Mus musculus Mitochondrial import inner membrane translocase subunit Tim23 (Timm23)

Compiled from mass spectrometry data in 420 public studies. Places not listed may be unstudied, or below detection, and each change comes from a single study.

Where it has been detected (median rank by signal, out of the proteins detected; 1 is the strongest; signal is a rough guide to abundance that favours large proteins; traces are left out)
- C2C12 cells	#940 of 7200 (1 study)
- adipose tissue	#1000 of 6500 (1 study)
- Hepa 1-6 cells	#1000 of 6100 (2 studies, 420 to 1600)
- hematopoietic progenitor cells	#1200 of 6600 (1 study)
- cardiomyocytes	#1100 of 5800 (2 studies, 950 to 1300)
- granulosa cells	#910 of 3200 (1 study)
- brown adipose tissue	#1100 of 4300 (11 studies, middle half 840 to 1200)
- cancer-associated fibroblasts	#1300 of 5500 (1 study)
- fetal liver HSPCs	#1100 of 3800 (1 study)
- BV-2 cells	#1500 of 6200 (3 studies, 1200 to 3700)
- spinal cord stem cell cultures	#1700 of 7700 (1 study)
- IMG microglial cells	#1700 of 7700 (2 studies, 1500 to 2000)
- gastric epithelial cells	#1300 of 4400 (1 study)
- left ventricle	#1400 of 4800 (3 studies, 870 to 1900)
- right ventricle	#1400 of 4800 (2 studies, 1100 to 1700)
- astrocytes	#1700 of 6800 (2 studies, 1100 to 2300)
- oocytes	#1400 of 4800 (2 studies, 930 to 2000)
- cardiac outflow tract	#1700 of 6200 (1 study)
- skeletal muscle fibers	#940 of 1800 (1 study)
- intestinal epithelial cells	#1900 of 7300 (1 study)
- blastocyst	#1500 of 4300 (4 studies, 1100 to 2400)
- KPK cells	#1400 of 3700 (1 study)
- intestinal organoids	#1700 of 5300 (2 studies, 1300 to 2200)
- J774A.1 cells	#1800 of 5900 (1 study)
- cultured microglia	#2000 of 7000 (1 study)
- pancreas	#2100 of 7400 (2 studies, 1500 to 2700)
- KP-1 cells	#1500 of 3600 (1 study)
- retinal progenitor cells	#1700 of 4700 (1 study)
- lung adenocarcinoma cells	#1800 of 5500 (1 study)
- morula	#1500 of 3300 (3 studies, 930 to 2100)
- Y1 cells	#1500 of 3400 (1 study)
- pancreatic cancer organoids	#1900 of 5100 (1 study)
- tibialis anterior muscle	#1400 of 3000 (1 study)
- heart	#1700 of 4200 (23 studies, middle half 1300 to 2200)
- N9 microglia	#2100 of 6300 (1 study)
- soleus muscle	#1800 of 4900 (4 studies, 1000 to 3000)
- calvarial osteoblasts	#1800 of 4800 (1 study)
- spinal cord macrophages	#2400 of 8400 (1 study)
- C2C12 myotubes	#1900 of 5300 (2 studies, 780 to 3100)
- GT1-7 cells	#1600 of 3700 (1 study)
- brain endothelial cells	#2000 of 5500 (3 studies, 1800 to 2600)
- heart infarct border zone	#1500 of 2900 (1 study)
- CD8+ T cells	#2200 of 6700 (12 studies, middle half 1800 to 3000)
- small intestine epithelium	#1800 of 4200 (2 studies, 1600 to 2000)
- neural stem cells	#2200 of 6000 (2 studies, 1900 to 2400)
- pancreatic islets	#2600 of 8400 (3 studies, 2300 to 3000)
- anterior presomitic mesoderm	#2400 of 7500 (1 study)
- liver sinusoidal endothelial cells	#2300 of 6500 (1 study)
- activated B cells	#2500 of 7800 (2 studies, 2300 to 2700)
- pluripotent stem cells	#2400 of 7000 (1 study)
- kidney	#2100 of 5100 (15 studies, middle half 1800 to 2400)
- Pfa1 cells	#1800 of 4100 (1 study)
- thymus	#2600 of 7800 (3 studies, 1900 to 3700)
- subcutaneous adipose tissue	#2700 of 8700 (1 study)
- NSC-34 cells	#2300 of 6300 (1 study)
- paw skin	#2500 of 6900 (2 studies, 1700 to 3200)
- embryonic fibroblasts	#2400 of 6400 (19 studies, middle half 1600 to 3000)
- somites	#2600 of 7500 (1 study)
- activated T cells	#1400 of 2300 (1 study)
- colon epithelium (Mus musculus with Citrobacter rodentium)	#2400 of 6300 (1 study)
- alveolar macrophages	#1900 of 4000 (1 study)
- Neuro-2a cells	#2600 of 7200 (2 studies, 1100 to 4000)
- prostate	#1700 of 3100 (2 studies, 1500 to 1800)
- muscle stem cells	#2300 of 5900 (2 studies, 2300 to 2400)
- osteoclasts	#1800 of 3400 (1 study)
- hepatocytes	#2200 of 4900 (4 studies, 840 to 2800)
- embryo	#2300 of 5400 (2 studies, 2200 to 2400)
- pre-B cells	#1700 of 3000 (2 studies, 1500 to 2000)
- neuroblastoma tumor	#2900 of 8200 (2 studies, 2500 to 3200)
- gastruloids	#2300 of 5000 (1 study)
- primary hepatocytes	#2300 of 4900 (2 studies, 2100 to 2400)
- cortical neurons	#2600 of 6500 (4 studies, 1600 to 4500)
- liver	#2300 of 5200 (55 studies, middle half 1600 to 2900)
- γδT17 cells	#2500 of 6100 (1 study)
- round spermatids	#2500 of 6100 (2 studies, 1800 to 3300)
- mIMCD3 cells	#2400 of 5400 (1 study)
- bone marrow neutrophils	#2100 of 4200 (1 study)
- visceral adipose tissue	#3100 of 8700 (1 study)
- spinal cord	#2400 of 5300 (2 studies, 1800 to 3000)
- LM3 cells	#2500 of 5800 (1 study)
- peritoneal macrophages	#2800 of 6800 (1 study)
- spermatocytes	#2800 of 7000 (1 study)
- Hoxb8-FL cells	#1700 of 2600 (1 study)
- retina	#2500 of 5400 (4 studies, 2400 to 3400)
- brainstem	#2400 of 5000 (2 studies, 1900 to 2900)
- hippocampal neurons	#2900 of 7300 (2 studies, 1700 to 4100)
- Th17 cells	#1900 of 3100 (1 study)
- jejunum	#2600 of 5400 (3 studies, 2200 to 2700)
- sperm	#2200 of 4200 (3 studies, 1300 to 2400)
- embryonic stem cells	#2500 of 5000 (24 studies, middle half 1700 to 2900)
- sciatic nerve	#2900 of 7000 (3 studies, 2700 to 4600)
- immortalized macrophages	#2500 of 4900 (1 study)
- skeletal muscle	#2200 of 3800 (8 studies, middle half 1900 to 2500)
- small intestine	#2900 of 6900 (1 study)
- preCFU-E bone marrow progenitors	#2400 of 4400 (1 study)
- posterior presomitic mesoderm	#3000 of 7400 (1 study)
- AML12 cells	#2300 of 4100 (3 studies, 1100 to 2400)
- small cell lung cancer cells	#2700 of 5700 (1 study)
- late 1-cell embryo	#2600 of 5200 (2 studies, 2000 to 3100)
- thoracic aorta	#3200 of 7900 (1 study)
- RAW264.7 cells	#2700 of 5700 (2 studies, 1800 to 3600)
- immortalized bone marrow-derived macrophages	#2800 of 6300 (1 study)
- testis	#3200 of 7800 (4 studies, 1300 to 3900)
- NIH-3T3 cells	#2700 of 5700 (5 studies, 2500 to 4000)
- cerebellum	#2700 of 5700 (4 studies, 2100 to 3400)
- tenocytes	#2800 of 6200 (1 study)
- cerebral cortex	#3000 of 7000 (5 studies, 2800 to 4900)
- neural retina	#2900 of 6200 (2 studies, 2100 to 3700)
- primary neurons	#3500 of 9200 (1 study)
- spinal cord neural stem cells	#2700 of 5400 (1 study)
- splenic red pulp macrophages	#3000 of 6400 (1 study)
- ovary	#3300 of 7900 (1 study)
- back skin	#2300 of 3600 (1 study)
- MII oocytes	#2800 of 5200 (2 studies, 2300 to 3200)
- spermatogonia	#3000 of 5900 (2 studies, 2800 to 3100)
- T-cell blasts	#2500 of 4100 (1 study)
- heart left ventricle	#2400 of 4000 (2 studies, 1900 to 3000)
- corpus callosum	#2800 of 5100 (2 studies, 2100 to 3500)
- colon epithelial cells	#2900 of 5800 (4 studies, 1700 to 4700)
- primary myoblasts	#2800 of 5000 (2 studies, 2200 to 3300)
- bone marrow-derived dendritic cells	#2200 of 3200 (1 study)
- MEF cells	#2800 of 5100 (1 study)
- BMA3.1A7 cells	#2900 of 5500 (1 study)
- spleen	#3200 of 6600 (9 studies, middle half 2600 to 3400)
- stomach	#3400 of 7700 (3 studies, 3000 to 3600)
- Paneth cells	#2700 of 4600 (1 study)
- hepatoma cells	#3700 of 8600 (1 study)
- submandibular gland	#2500 of 3900 (1 study)
- preMegE bone marrow progenitors	#2600 of 4200 (1 study)
- epididymal white adipose tissue	#3000 of 5900 (2 studies, 2900 to 3200)
- gastrocnemius muscle	#2500 of 4100 (3 studies, 1900 to 2600)
- embryonic cerebral cortex	#3100 of 6200 (2 studies, 2600 to 3600)
- peritoneal mast cells	#2700 of 4700 (1 study)
- head	#3100 of 5800 (1 study)
- subcutaneous white adipose tissue	#3300 of 6900 (2 studies)
- bEnd.3 cells	#3000 of 5300 (2 studies, 2500 to 3400)
- lineage-negative bone marrow cells	#2600 of 4000 (1 study)
- reprogrammed hepatocytes	#2500 of 3800 (1 study)
- NCU10K cells	#2500 of 3600 (1 study)
- bone marrow-derived macrophages	#3300 of 6400 (4 studies, 3100 to 4400)
- bone marrow	#3600 of 7600 (2 studies, 3300 to 3900)
- large intestine	#3600 of 7300 (1 study)
- dorsal root ganglion	#3700 of 7900 (3 studies, 2100 to 3800)
- microglia	#3300 of 6300 (5 studies, 2600 to 4600)
- fibroblasts	#3400 of 6400 (2 studies, 3300 to 3400)
- hippocampus	#3200 of 5800 (13 studies, middle half 2700 to 3400)
- natural killer cells	#2900 of 4600 (1 study)
- cortical cultures	#2800 of 4200 (1 study)
- Paneth cells (Mus musculus with Salmonella enterica)	#2900 of 4600 (1 study)
- sublingual gland	#2600 of 3900 (1 study)
- brain	#3500 of 6800 (12 studies, middle half 2600 to 4300)
- kidney tubules	#3300 of 6100 (2 studies, 3000 to 3600)
- cortical cultures (Mus musculus with Human alphaherpesvirus 1)	#2700 of 4100 (1 study)
- ML-1 cells	#3600 of 7000 (1 study)
- CD4+ T cells	#3600 of 7100 (5 studies, 2900 to 3900)
- spleen B cells	#3300 of 5900 (2 studies, 3100 to 3500)
- E0771 cells	#3300 of 6000 (1 study)
- intestine	#3900 of 8000 (1 study)
- cortical GFP-negative cells	#2700 of 3900 (2 studies, 2200 to 3200)
- cortical astrocytes	#3500 of 6500 (1 study)
- gonadal white adipocytes	#3800 of 7600 (1 study)
- blood progenitor cells	#4000 of 8300 (1 study)
- B16-F10 cells	#3800 of 7400 (1 study)
- cytotoxic T cells	#3600 of 6600 (5 studies, 3000 to 3900)
- CLU177 cells	#2800 of 4100 (1 study)
- activated CD4+ T cells	#3100 of 4800 (1 study)
- diaphragm	#3500 of 6100 (1 study)
- lung	#3800 of 7300 (6 studies, 1800 to 4800)
- lung fibroblasts	#3800 of 7100 (1 study)
- lung tumor	#3000 of 4400 (1 study)
- cortex	#3700 of 6700 (1 study)
- MutuDC cells	#3600 of 6400 (1 study)
- dentate gyrus	#3100 of 4700 (1 study)
- preosteoclasts	#3400 of 5600 (1 study)
- embryo head	#4000 of 7400 (1 study)
- macrophages	#3400 of 5500 (2 studies, 3400 to 3500)
- Th2 cells	#3900 of 7100 (1 study)
- glomerulus	#4000 of 7400 (2 studies, 3900 to 4100)
- T cells	#3900 of 6800 (2 studies, 3500 to 4300)
- colon	#4500 of 8800 (3 studies, 2500 to 5200)
- Hoxb8 progenitor cells	#3300 of 4800 (1 study)
- prefrontal cortex	#3600 of 5600 (2 studies, 3200 to 4100)
- marginal zone B cells	#3400 of 4900 (1 study)
- splenic marginal zone B cells	#3400 of 4900 (1 study)
- LLC cells	#3600 of 5500 (1 study)
- CGR8 cells	#3800 of 6000 (1 study)
- B16 cells	#3700 of 5600 (1 study)
- B cells	#4100 of 6800 (2 studies, 3500 to 4600)
- gonadal adipose tissue	#4100 of 6400 (1 study)
- pancreatic cancer cells	#4400 of 7100 (1 study)
- ileum	#4200 of 6100 (1 study)
- striatum	#4600 of 7200 (2 studies, 3600 to 5600)
- blood myeloid cells	#4200 of 6000 (1 study)
- kidney glomerulus	#5100 of 8800 (1 study)
- MIN6 cells	#5000 of 8300 (1 study)
- lymph node T cells	#4700 of 7000 (1 study)
- forebrain	#5000 of 7600 (1 study)
- thalamus	#5900 of 8800 (1 study)
- glomeruli	#6200 of 9700 (1 study)

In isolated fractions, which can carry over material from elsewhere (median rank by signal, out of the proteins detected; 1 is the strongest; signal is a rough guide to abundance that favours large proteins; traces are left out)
- C2C12 cells, nucleus	#390 of 5800 (1 study)
- brown adipocytes, mitochondria	#570 of 3200 (1 study)
- GT1-7 cells, light organelle pellet	#750 of 3500 (1 study)
- GT1-7 cells, mitochondria	#820 of 3400 (1 study)
- hepatic stellate cells, membranes	#900 of 3900 (1 study)
- bone marrow, membranes	#1400 of 8500 (1 study)
- heart, membranes	#930 of 3800 (2 studies, 550 to 1300)
- mesothelial cells, membranes	#1200 of 6000 (1 study)
- brown adipose tissue, mitochondria	#1000 of 4300 (1 study)
- cerebral cortex, synaptosomes	#1600 of 8100 (1 study)
- C2C12 cells, cytoplasm	#1500 of 6900 (1 study)
- hippocampus, synaptosomes	#1600 of 8100 (1 study)
- small intestinal epithelial cells, membranes	#1500 of 6400 (1 study)
- cortical neuron soma, soma	#1500 of 5800 (1 study)
- embryonic stem cells, nucleus	#1800 of 6700 (1 study)
- brain microvessels, microvascular fragments	#2500 of 9100 (1 study)

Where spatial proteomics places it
- mitochondrion	cortical neurons, kidney, liver, tibialis anterior muscle, E14TG2a cells

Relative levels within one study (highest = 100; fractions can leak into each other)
- kidney 100, lung 39, spleen 33, thymus 32
- blastocyst 100, morula 54, 8-cell embryo 36, late 1-cell embryo 28, down to late 2-cell embryo 14
- BV-2 cells 100, cultured microglia 43, microglia 13
- heart 100, stomach 66, large intestine 61, kidney 56, down to lung 25
- paw skin 100, dorsal spinal cord 85, dorsal root ganglion 77, sciatic nerve 48
- fractions of neural stem cells: whole 100, nucleus 70, cytosol 47
- fractions of 4T1 cells: blebbisomes 100, motile vesicles 52, 2800 g pellet 27, large extracellular vesicles 6

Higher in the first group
- 8-cell embryo vs 4-cell embryo, in mouse oocytes and preimplantation embryos: 1.6-fold (n=3)
- LPS + IL-4 stimulation vs naive, in primary B cells from mouse lymph nodes, activated in culture: 2.7-fold (n=3)
- LPS and IL-4 (24 h) vs naive, in CD19+ B cells sorted from lymph nodes of adult C57BL/6 mice: 1.9-fold (n=3)
- anti-IgM (40 h) vs naive, in B cells purified from lymph nodes of adult C57BL/6 mice: 2-fold (n=3)
- anti-IgM + anti-CD40 (40 h) vs naive, in B cells purified from lymph nodes of adult C57BL/6 mice: 2.1-fold (n=3)
- anti-IgM + anti-CD40 + IL-4 (40 h) vs naive, in B cells purified from lymph nodes of adult C57BL/6 mice: 1.6-fold (n=3)
- cold (6 °C) for 7 days vs thermoneutrality (30 °C), in crude mitochondrial fraction from brown adipose tissue of adult mice: 1.8-fold (n=3)
- CD3/CD28 activation for 24 h vs non-stimulated, empty vector, in primary CD4+ T cells from mice transduced with an empty vector: 2.5-fold (n=4)
- CD3/CD28 activation for 48 h vs non-stimulated, empty vector, in primary CD4+ T cells from mice transduced with an empty vector: 2.8-fold (n=4)
- CD3/CD28 stimulation for 48 h vs not stimulated, Foxk1 knockout, in CD8+ T cells from wild-type mice: 2.3-fold (n=4)
- CYLD-deficient vs wild-type, day 3 of reprogramming, in mouse embryonic fibroblasts and early iPSC colonies during reprogramming with Yamanaka factors: 1.6-fold (n=3)
- CYLD-deficient vs wild-type, day 4 of reprogramming, in mouse embryonic fibroblasts and early iPSC colonies during reprogramming with Yamanaka factors: 1.6-fold (n=3)
- COX10 knockout vs wild type, in gastrocnemius muscle of adult male mice: 2.2-fold (n=3)
- 48 h vs 0 h, in mouse embryonic stem cell-derived gastruloids: 1.6-fold (n=3)
- 96 h vs 0 h, in mouse embryonic stem cell-derived gastruloids: 1.7-fold (n=3)
- 120 h vs 0 h, in mouse embryonic stem cell-derived gastruloids: 1.6-fold (n=3)
- cardiac-specific Cox10 knockout vs wild type, in heart of young mice: 1.5-fold (n=5)
- Mterf4 knockout vs control, in Percoll-purified mitochondria from hearts of mice: 1.7-fold (n=4)
- 4 weeks vs 1 week of age, in kidney of C57BL/6J mice: 1.7-fold (n=10)
- 24 h activation with anti-CD3/CD28 vs resting, young mice, in naive CD4+ T cells purified from spleens of mice: 2.5-fold (n=3)
- valinomycin vs vehicle, in mouse NIH-3T3 fibroblasts: quantified only in Valinomycin (n=3)
- 24 h 2D culture of primary hepatocytes vs whole liver, in primary hepatocytes isolated from liver of adult male C57BL/6NTac mice and 2D-cultured vs liver of adult male C57BL/6NTac mice: quantified only in Cultured 24 h (n=8)
- cold (5 °C) vs thermoneutral (30 °C), 3 weeks, in subcutaneous white adipose tissue of male C57BL/6J mice: 3.2-fold (n=5)

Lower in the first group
- TLR9 ligand added vs none, in wild-type B cells stimulated with anti-IgM and anti-CD40, in splenic CD23+ B cells from mice, purified and stimulated in vitro: 1.4-fold (n=4)
- TLR9 ligand added vs none, in Rock1 knockout B cells stimulated with anti-IgM and anti-CD40, in splenic CD23+ B cells from mice, purified and stimulated in vitro: 1.4-fold (n=4)
- Usp30 knockout vs wild type, IL-2 maintained, in in vitro activated cytotoxic T lymphocytes from mouse, maintained in IL-2: 5.4-fold (n=4)
- Usp30 knockout vs wild type, both restimulated with anti-CD3 for 4.5 h, in in vitro activated cytotoxic T lymphocytes from mouse, maintained in IL-2: 3.8-fold (n=4)
- Usp30 knockout vs wild type, both restimulated with anti-CD3 for 4.5 h plus cycloheximide, in in vitro activated cytotoxic T lymphocytes from mouse, maintained in IL-2: 5.4-fold (n=4)
- cycloheximide vs none, during 4.5 h anti-CD3 restimulation, wild type, in in vitro activated cytotoxic T lymphocytes from mouse, maintained in IL-2: 1.7-fold (n=4)
- cycloheximide vs none, during 4.5 h anti-CD3 restimulation, Usp30 knockout, in in vitro activated cytotoxic T lymphocytes from mouse, maintained in IL-2: 2.2-fold (n=4)
- 200 nM halofuginone (5 h) vs untreated, in eIF2α S/S cells, in mouse embryonic fibroblasts with wild-type eIF2α (S/S): 1.3-fold (n=2)
- unilateral ureteral obstruction vs sham operation, in kidney of adult mice: 1.9-fold (n=5)
- late 2-cell embryo vs late 1-cell embryo, in mouse oocytes and preimplantation embryos: 2-fold (n=3)
- HCC recurrence vs no recurrence, in distant normal liver tissue of mice with hepatocellular carcinoma: 3.5-fold (n=7)
- postnatal day 15 vs day 10, in oocytes isolated from mouse ovaries: 1.6-fold (n=6)
- Pkp2 conditional knockout vs control, in right ventricle of mice: 1.3-fold (n=5)

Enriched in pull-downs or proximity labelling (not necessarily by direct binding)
- DBT antibody IP vs IgG IP, wild-type mice, in anti-DBT immunoprecipitates from heart lysates of mice: quantified only in DBT IP WT (n=3)
- photocatalyst CAT-S labeling vs no-catalyst control, in streptavidin pull-downs of mitochondrial proximity-labeled proteins from dissociated kidney cells of healthy C57BL/6 mice: 2.7-fold (n=3)
- APEX2 labeling vs APEX2-negative control, in streptavidin pull-downs from striatum of adult mice with APEX2 expressed in dopaminergic neurons: quantified only in Str APEX2 (n=4)

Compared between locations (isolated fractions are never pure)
- MoVes vs small EVs, in extracellular vesicles from mouse 4T1 breast cancer cells: quantified only in MoVes (n=3)
- MoVes vs large EVs, in extracellular vesicles from mouse 4T1 breast cancer cells: 7.4-fold higher (n=3)
- Lgr5-high cells vs Lgr5-low cells, in Mus musculus: 2.2-fold lower (n=12)
- lung vs kidney, in Mus musculus: 2.9-fold lower (n=3)
- pDC vs cDC1, in Mus musculus: 1.8-fold higher (n=4)